# Selected lipids in hearts of wild-type male mice after a high-fat diet and fasting

Seven-month-old wild-type male mice of mixed 129 and C57BL/6 background were fed a high-fat diet for two weeks, then fasted for 24 hours before their hearts were collected. Heart lipids were extracted and measured by reversed-phase LC-MS in positive ion mode. The panel covers phospholipids, sphingolipids and acylcarnitines selected by the study.

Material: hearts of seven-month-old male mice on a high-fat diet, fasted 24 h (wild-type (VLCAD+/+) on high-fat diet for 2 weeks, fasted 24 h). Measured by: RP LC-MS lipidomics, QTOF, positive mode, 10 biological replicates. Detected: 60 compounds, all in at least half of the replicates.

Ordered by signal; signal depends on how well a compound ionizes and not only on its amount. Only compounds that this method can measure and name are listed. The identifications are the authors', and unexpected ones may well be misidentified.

rank	molecule
1	PC 18:0_18:2
2	PC 18:0_18:1
3	PC 16:0_22:5
4	PC 18:2_22:6
5	LPC 22:6
6	PC 18:1_18:2
7	PC 18:2_18:2
8	PC 18:1_22:6
9	PE 18:1_20:4
10	PC 16:0_16:1
11	PC 17:0_20:4
12	PE 16:0_20:4
13	PC 16:0_24:6
14	PC 18:2_22:5
15	PC 17:0_18:1
16	PE 18:0_18:2
17	PC 16:1_22:6
18	PC 16:1_18:2
19	PC 20:2_20:4
20	CAR 16:1
21	PC 20:3_22:6
22	PC 16:1_20:4
23	CAR 14:0
24	PE 18:1_18:2
25	PE 16:0_18:2
26	PC 18:2_20:0
27	PC 14:0_18:2
28	PC O-18:1/22:4
29	CAR 18:3
30	PC 17:1_18:2
31	PC 15:0_18:2
32	LPE 22:4
33	PE 18:2_20:4
34	CAR 14:1
35	CL 76:12
36	PC O-18:1/18:1
37	PC 22:5_22:6
38	Cer 18:1;O2/20:0
39	CAR 18:1;O
40	SM 18:1;O2/16:0;O
41	PC 18:0_24:6
42	SM 18:2;O2/16:0
43	PC O-18:2/20:4
44	PC 14:0_20:4
45	PE 18:2_18:2
46	LPC 16:1
47	PE 16:0_20:3
48	PC 18:3_18:2
49	PC 16:2_18:2
50	PE 17:0_22:5
51	CAR 14:2
52	PC 17:0_18:2
53	SM 18:0;O2/16:0
54	PC O-18:0_22:4
55	PC 16:1_16:0
56	GlcCer 18:1;O2/24:1
57	PC 15:0_16:0
58	PE 18:0_20:3
59	HexCer 18:1;O2/16:0
60	CAR 18:2;O

Choline phospholipids with linoleate, oleate and long polyunsaturated chains dominate, which partly reflects how readily they ionize in positive mode. Acylcarnitines from C14 to C18 appear at low levels; these fatty acid esters carry fatty acids into mitochondria for oxidation.